2ODDC23.1 (Homoarginine-6-hydroxylase 2-ODD-C23.1) in Arabidopsis thaliana [Q84MB6]

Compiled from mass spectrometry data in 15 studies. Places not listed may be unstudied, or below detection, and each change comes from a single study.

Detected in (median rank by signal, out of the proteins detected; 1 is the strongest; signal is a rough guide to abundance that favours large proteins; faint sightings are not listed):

seed	rank 2600 of 7800 (1 study)
root	rank 2700 of 6600 (5 studies, 720 to 3600)
seedling	rank 3000 of 6100 (5 studies, 1900 to 3400)
whole plant	rank 4000 of 7700 (2 studies, 2500 to 5600)

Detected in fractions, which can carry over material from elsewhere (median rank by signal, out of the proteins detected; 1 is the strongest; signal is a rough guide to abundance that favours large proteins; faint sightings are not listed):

seed, polysomes	rank 1300 of 5300 (1 study)
seed, monosomes	rank 1800 of 6300 (1 study)

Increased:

imbibed (48 h) vs after-ripened seeds, monosomal fraction, in seeds of Arabidopsis thaliana accession Cvi-0: 2x (n=3)
Cvi-0 vs Col-0, imbibed seeds, monosomal fraction, in seeds of Arabidopsis thaliana accession Cvi-0 vs seeds of Arabidopsis thaliana accession Col-0: 2.1x (n=3)
bpg2 mutant with heterozygous uS10c deletion vs wild type, in 3-day-old Arabidopsis thaliana seedlings: 2x (n=3)
nitrogen starvation vs control with nitrogen, in Arabidopsis thaliana Col-0 plants: 2.6x (n=4)
nitrogen starvation vs control with nitrogen, in atg5 knockout, in Arabidopsis thaliana plants: 2.7x (n=4)
nitrogen starvation vs control with nitrogen, in atg7 knockout, in Arabidopsis thaliana plants: 3.2x (n=4)
nitrogen starvation vs control with nitrogen, in atg8 nine-gene mutant, in Arabidopsis thaliana plants: 2.8x (n=4)

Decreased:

10 mM KNO3 vs 1 mM KNO3, in Col-0 wild type, in roots of 11-day-old Arabidopsis thaliana seedlings: 1.8x (n=4)
10 mM KNO3 vs 1 mM KNO3, in anac mutant, in roots of 11-day-old Arabidopsis thaliana seedlings: 2x (n=3)